# C-X-C motif chemokine 3 (CXCL3), Homo sapiens [P19876]

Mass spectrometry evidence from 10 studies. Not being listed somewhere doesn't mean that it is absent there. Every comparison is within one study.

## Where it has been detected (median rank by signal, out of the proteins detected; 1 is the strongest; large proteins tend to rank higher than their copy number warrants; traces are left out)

- platelets — no. 1500 of 3500 (2 studies, 1100 to 1800)
- neutrophils — no. 2300 of 5000 (1 study)
- peripheral blood mononuclear cells — no. 4100 of 6600 (1 study)
- SU.86.86 cells — no. 5300 of 7900 (1 study)
- SNU-C5 cells (Homo sapiens with Escherichia coli) — no. 5800 of 9100 (1 study)

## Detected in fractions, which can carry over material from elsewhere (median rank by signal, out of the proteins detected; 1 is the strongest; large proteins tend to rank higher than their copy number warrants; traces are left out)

- colorectal cancer organoids, culture medium — no. 130 of 3700 (1 study)
- HS-5 cells, culture medium — no. 130 of 1900 (1 study)
- mesenchymal stem cells, culture medium — no. 270 of 950 (1 study)

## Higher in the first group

- serum-free culture medium of human MDA-MB-231 breast cancer cells | palbociclib (7 days) vs DMSO | 5.3x (n=3)
- conditioned medium of placenta-derived mesenchymal stromal cells from human donors | IL-1β priming vs unprimed | 36x (n=3)
- human SNU-C5 colorectal cancer cells | EPEC-0 infection (2 h) vs uninfected | 37x (n=2)
- human SNU-C5 colorectal cancer cells | EPEC-1 infection (2 h) vs uninfected | 52x (n=2)
- human SNU-C5 colorectal cancer cells | EPEC-2 infection (2 h) vs uninfected | 37x (n=2)
- human SNU-C5 colorectal cancer cells | EPEC-1 TirAA infection (2 h) vs uninfected | 51x (n=2)

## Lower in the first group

- secreted proteins in serum-free conditioned medium of human HS-5 bone marrow stromal cells | LYN knockout vs wild type | 7.4x (n=3)